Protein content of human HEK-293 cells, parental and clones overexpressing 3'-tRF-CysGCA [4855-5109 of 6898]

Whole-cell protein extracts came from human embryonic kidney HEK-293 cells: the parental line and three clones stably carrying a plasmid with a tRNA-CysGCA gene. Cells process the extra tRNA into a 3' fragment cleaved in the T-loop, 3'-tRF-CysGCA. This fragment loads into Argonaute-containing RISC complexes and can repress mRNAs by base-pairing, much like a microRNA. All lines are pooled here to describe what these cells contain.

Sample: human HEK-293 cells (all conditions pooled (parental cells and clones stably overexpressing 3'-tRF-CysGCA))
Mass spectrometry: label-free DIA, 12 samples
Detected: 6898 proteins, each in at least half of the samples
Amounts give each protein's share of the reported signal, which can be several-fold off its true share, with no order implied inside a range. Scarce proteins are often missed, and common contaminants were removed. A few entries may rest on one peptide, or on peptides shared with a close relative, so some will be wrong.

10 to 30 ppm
gene name,protein name
ABCB11,Bile salt export pump
ABCB8/ABCB10/TAP2,Mitochondrial potassium channel ATP-binding subunit
ACTR8,Actin-related protein 8
ADGB,Androglobin
AGFG1,Arf-GAP domain and FG repeat-containing protein 1
AKR1C1/AKR1C2,Aldo-keto reductase family 1 member C1
ALG10/ALG10B,"Dol-P-Glc:Glc(2)Man(9)GlcNAc(2)-PP-Dol alpha-1,2-glucosyltransferase"
ALG12,"Dol-P-Man:Man(7)GlcNAc(2)-PP-Dol alpha-1,6-mannosyltransferase"
ALG3,"Dol-P-Man:Man(5)GlcNAc(2)-PP-Dol alpha-1,3-mannosyltransferase"
AMOTL2/AMOTL1,Angiomotin-like protein 2
ANKZF1,tRNA endonuclease ANKZF1
ARHGAP21,Rho GTPase-activating protein 21
ARMC10,Armadillo repeat-containing protein 10
ATG2A,Autophagy-related protein 2 homolog A
ATG9A,Autophagy-related protein 9A
ATM,Serine-protein kinase ATM
ATP11C,Phospholipid-transporting ATPase IG
ATP6V1F,V-type proton ATPase subunit F
ATP9A,Probable phospholipid-transporting ATPase IIA
ATRX,Transcriptional regulator ATRX
B2M,Beta-2-microglobulin
B3GAT3,Galactosylgalactosylxylosylprotein 3-beta-glucuronosyltransferase 3
BAG3,BAG family molecular chaperone regulator 3
BAIAP2,BAR/IMD domain-containing adapter protein 2
BEND3,BEN domain-containing protein 3
BICRA,BRD4-interacting chromatin-remodeling complex-associated protein
BPGM,Bisphosphoglycerate mutase
BRCC3,Lys-63-specific deubiquitinase BRCC36
BRD1,Bromodomain-containing protein 1
BRD8,Bromodomain-containing protein 8
C11orf54,Ester hydrolase C11orf54
CACUL1,CDK2-associated and cullin domain-containing protein 1
CAMSAP2,Calmodulin-regulated spectrin-associated protein 2
CARD19,Caspase recruitment domain-containing protein 19
CCDC88A,Girdin
CDC42BPA,Serine/threonine-protein kinase MRCK alpha
CDK2AP1,Cyclin-dependent kinase 2-associated protein 1
CDK7,Cyclin-dependent kinase 7
CEP170B/CEP170,Centrosomal protein of 170 kDa protein B
CLASRP,CLK4-associating serine/arginine rich protein
COG2,Conserved oligomeric Golgi complex subunit 2
COL4A1/COL4A5,Collagen alpha-1(IV) chain
COMMD10,COMM domain-containing protein 10
CPEB4,Cytoplasmic polyadenylation element-binding protein 4
CRYBG3,Very large A-kinase anchor protein
CWC22,Pre-mRNA-splicing factor CWC22 homolog
CYB561D2,Transmembrane reductase CYB561D2
CYB5R4,Cytochrome b5 reductase 4
DCAF5,DDB1- and CUL4-associated factor 5
DCAKD,Dephospho-CoA kinase domain-containing protein
DDHD1,Phospholipase DDHD1
DDX10,Probable ATP-dependent RNA helicase DDX10
DHX40,Probable ATP-dependent RNA helicase DHX40
DLG3,Disks large homolog 3
DNA2,DNA replication ATP-dependent helicase/nuclease DNA2
DPH3,Diphthamide biosynthesis protein 3
DUS1L,tRNA-dihydrouridine(16/17) synthase [NAD(P)(+)]-like
DVL1,Segment polarity protein dishevelled homolog DVL-1
ECE1,Endothelin-converting enzyme 1
ECT2,Protein ECT2
EDEM3,ER degradation-enhancing alpha-mannosidase-like protein 3
ELF2,ETS-related transcription factor Elf-2
ELOA,Elongin-A
ELOVL1,Very long chain fatty acid elongase 1
ENOSF1,Mitochondrial enolase superfamily member 1
EP300,Histone acetyltransferase p300
EPB41L5,Band 4.1-like protein 5
ERBIN,Erbin
EZH1/EZH2,Histone-lysine N-methyltransferase EZH1
FAM20B,Glycosaminoglycan xylosylkinase
FAM210A,Protein FAM210A
FAR2,Fatty acyl-CoA reductase 2
FBXL12,F-box/LRR-repeat protein 12
FBXO9,F-box only protein 9
FCGRT,IgG receptor FcRn large subunit p51
FHL2,Four and a half LIM domains protein 2
FHOD1,FH1/FH2 domain-containing protein 1
FNDC3B,Fibronectin type III domain-containing protein 3B
FUNDC2,FUN14 domain-containing protein 2
FXN,"Frataxin, mitochondrial"
GABARAPL2,Gamma-aminobutyric acid receptor-associated protein-like 2
GALC,Galactocerebrosidase
GALNT1,Polypeptide N-acetylgalactosaminyltransferase 1
GEMIN6,Gem-associated protein 6
GGA3,ADP-ribosylation factor-binding protein GGA3
GLT8D1,Glycosyltransferase 8 domain-containing protein 1
GLTP,Glycolipid transfer protein
GM2A,Ganglioside GM2 activator
GPATCH8,G patch domain-containing protein 8
GPT2,Alanine aminotransferase 2
GRIK1/GRIK2/GRIK3,"Glutamate receptor ionotropic, kainate 1"
GSDME,Gasdermin-E
GTF2A2,Transcription initiation factor IIA subunit 2
GTF2H2/GTF2H2C,General transcription factor IIH subunit 2
GTF2H4,General transcription factor IIH subunit 4
GTPBP2,GTP-binding protein 2
GTPBP6,Putative GTP-binding protein 6
HAUS2,HAUS augmin-like complex subunit 2
HDAC7,Histone deacetylase 7
HDAC8,Histone deacetylase 8
HDDC3,"Guanosine-3',5'-bis(diphosphate) 3'-pyrophosphohydrolase MESH1"
HEATR5A,HEAT repeat-containing protein 5A
HID1,Protein HID1
HMGN5,High mobility group nucleosome-binding domain-containing protein 5
HPCAL1,Hippocalcin-like protein 1
HUS1,Checkpoint protein HUS1
INPP5K,Inositol polyphosphate 5-phosphatase K
INSR,Insulin receptor
ITPR2,"Inositol 1,4,5-trisphosphate-gated calcium channel ITPR2"
JMJD4,2-oxoglutarate and iron-dependent oxygenase JMJD4
KAT2A,Histone acetyltransferase KAT2A
KDM2A,Lysine-specific demethylase 2A
KDM5D/KDM5C/KDM5A,Lysine-specific demethylase 5D
KHDRBS2,"KH domain-containing, RNA-binding, signal transduction-associated protein 2"
KIF16B,Kinesin-like protein KIF16B
KIF21A,Kinesin-like protein KIF21A
KLHL13/KLHL9,Kelch-like protein 13
KSR1,Kinase suppressor of Ras 1
L3MBTL3,Lethal(3)malignant brain tumor-like protein 3
LAMA4,Laminin subunit alpha-4
LAMTOR3,Ragulator complex protein LAMTOR3
LDHAL6B,L-lactate dehydrogenase A-like 6B
LENG8,Leukocyte receptor cluster member 8
LGALSL,Galectin-related protein
LRCH3,DISP complex protein LRCH3
MAN1A1,"Mannosyl-oligosaccharide 1,2-alpha-mannosidase IA"
MAN2A2,Alpha-mannosidase 2x
MARK1,Serine/threonine-protein kinase MARK1
MARS2,"Methionine--tRNA ligase, mitochondrial"
MCM3AP,Germinal-center associated nuclear protein
MED13,Mediator of RNA polymerase II transcription subunit 13
MED17,Mediator of RNA polymerase II transcription subunit 17
MED4,Mediator of RNA polymerase II transcription subunit 4
MEN1,Menin
MGME1,Mitochondrial genome maintenance exonuclease 1
MICAL3,[F-actin]-monooxygenase MICAL3
MICU1,"Calcium uptake protein 1, mitochondrial"
MIF4GD,MIF4G domain-containing protein
MKRN2,E3 ubiquitin-protein ligase makorin-2
MOB2,MOB kinase activator 2
MON1B,Vacuolar fusion protein MON1 homolog B
MPHOSPH6,M-phase phosphoprotein 6
MRTFA,Myocardin-related transcription factor A
MT-CO3,Cytochrome c oxidase subunit 3
MTERF4,"Transcription termination factor 4, mitochondrial"
MTF2,Metal-response element-binding transcription factor 2
MTR,Methionine synthase
N4BP1,NEDD4-binding protein 1
NARS2,Asparaginyl-tRNA synthetase
NAT14,Probable N-acetyltransferase 14
NBAS,NBAS subunit of NRZ tethering complex
NCAPH2,Condensin-2 complex subunit H2
NCKIPSD,NCK-interacting protein with SH3 domain
NCR3LG1,Natural cytotoxicity triggering receptor 3 ligand 1
NDUFAF1,"Complex I intermediate-associated protein 30, mitochondrial"
NEK3,Serine/threonine-protein kinase Nek3
NEURL4,Neuralized-like protein 4
NGLY1,Peptide-N(4)-(N-acetyl-beta-glucosaminyl)asparagine amidase
NME6,Nucleoside diphosphate kinase 6
NMNAT1,Nicotinamide/nicotinic acid mononucleotide adenylyltransferase 1
NOL8,Nucleolar protein 8
NR3C1,Glucocorticoid receptor
NSMCE2,E3 SUMO-protein ligase NSE2
NUDT15,Nucleotide triphosphate diphosphatase NUDT15
ORMDL3,ORM1-like protein 3
OSGEPL1,"tRNA N6-adenosine threonylcarbamoyltransferase, mitochondrial"
P3H2/P3H1,Prolyl 3-hydroxylase 2
PARP16,Protein mono-ADP-ribosyltransferase PARP16
PATZ1,"POZ-, AT hook-, and zinc finger-containing protein 1"
PCGF2/BMI1,Polycomb group RING finger protein 2
PDK2,"[Pyruvate dehydrogenase (acetyl-transferring)] kinase isozyme 2, mitochondrial"
PDSS2,All trans-polyprenyl-diphosphate synthase PDSS2
PGAP4,GPI-N-acetylgalactosamine transferase PGAP4
PHIP/BRWD1,PH-interacting protein
PKNOX1,Homeobox protein PKNOX1
PLEKHG3,Pleckstrin homology domain-containing family G member 3
PMAIP1,Phorbol-12-myristate-13-acetate-induced protein 1
PNISR,Arginine/serine-rich protein PNISR
PNPLA6,Patatin-like phospholipase domain-containing protein 6
POLR2I,DNA-directed RNA polymerase II subunit RPB9
POLR2K,"DNA-directed RNA polymerases I, II, and III subunit RPABC4"
POMK,Protein O-mannose kinase
PPCDC,Phosphopantothenoylcysteine decarboxylase
PPM1E,Protein phosphatase 1E
PPP4R3B,Serine/threonine-protein phosphatase 4 regulatory subunit 3B
PTPN2,Tyrosine-protein phosphatase non-receptor type 2
PUS7L,Pseudouridylate synthase PUS7L
R3HCC1,R3H and coiled-coil domain-containing protein 1
RABGAP1L,Rab GTPase-activating protein 1-like
RANGRF,Ran guanine nucleotide release factor
RASA1,Ras GTPase-activating protein 1
RBM33,RNA-binding protein 33
RBM7,RNA-binding protein 7
RCOR3,REST corepressor 3
RIPK2,Receptor-interacting serine/threonine-protein kinase 2
RMND5A,E3 ubiquitin-protein transferase RMND5A
RNF113A/RNF113B,E3 ubiquitin-protein ligase RNF113A
RNF157/MGRN1,E3 ubiquitin ligase RNF157
RNPEPL1,Aminopeptidase RNPEPL1
RRP1B,Ribosomal RNA processing protein 1 homolog B
SAV1,Protein salvador homolog 1
SCFD2,Sec1 family domain-containing protein 2
SELENOO,"Protein adenylyltransferase SelO, mitochondrial"
SGF29,SAGA-associated factor 29
SHOC2,Leucine-rich repeat protein SHOC-2
SHROOM2,Protein Shroom2
SIL1,Nucleotide exchange factor SIL1
SLC17A5,Sialin
SLC20A1,Sodium-dependent phosphate transporter 1
SLC35F6,Solute carrier family 35 member F6
SLC37A3,Sugar phosphate exchanger 3
SLC39A1,Zinc transporter ZIP1
SLC39A11,Zinc transporter ZIP11
SMYD4,Protein-lysine N-methyltransferase SMYD4
SNX14,Sorting nexin-14
SPAG1,Sperm-associated antigen 1
SPAG7,Sperm-associated antigen 7
SPATS2,Spermatogenesis-associated serine-rich protein 2
STK11IP,Serine/threonine-protein kinase 11-interacting protein
STK38L/STK38,Serine/threonine-protein kinase 38-like
STXBP6,Syntaxin-binding protein 6
SUFU,Suppressor of fused homolog
TAF6L,TAF6-like RNA polymerase II p300/CBP-associated factor-associated factor 65 kDa subunit 6L
TEX10,Testis-expressed protein 10
TMA16,Translation machinery-associated protein 16
TMEM14C,Transmembrane protein 14C
TMEM9,Proton-transporting V-type ATPase complex assembly regulator TMEM9
TNKS1BP1,182 kDa tankyrase-1-binding protein
TOLLIP,Toll-interacting protein
TPD52L1,Tumor protein D53
TRIM65,E3 ubiquitin-protein ligase TRIM65
TRMT10A,tRNA methyltransferase 10 homolog A
TTL,Tubulin--tyrosine ligase
TUSC2,Tumor suppressor candidate 2
TXNDC15,Thioredoxin domain-containing protein 15
TYK2,Non-receptor tyrosine-protein kinase TYK2
TYW1,S-adenosyl-L-methionine-dependent tRNA 4-demethylwyosine synthase TYW1
UBE2D1/UBE2D4,Ubiquitin-conjugating enzyme E2 D1
UBE2E3,Ubiquitin-conjugating enzyme E2 E3
UBE2J1,Ubiquitin-conjugating enzyme E2 J1
UBR1,E3 ubiquitin-protein ligase UBR1
UBTD2/UBTD1,Ubiquitin domain-containing protein 2
UQCC3,Ubiquinol-cytochrome-c reductase complex assembly factor 3
USE1,Vesicle transport protein USE1
USP28,Ubiquitin carboxyl-terminal hydrolase 28
USP34,Ubiquitin carboxyl-terminal hydrolase 34
USP8,Ubiquitin carboxyl-terminal hydrolase 8
VANGL1,Vang-like protein 1
WDCP,WD repeat and coiled-coil-containing protein
WDR46,WD repeat-containing protein 46
WDR91,WD repeat-containing protein 91
WFS1,Wolframin
WLS,Protein wntless homolog
ZNF384,Zinc finger protein 384
ZNF512B,Zinc finger protein 512B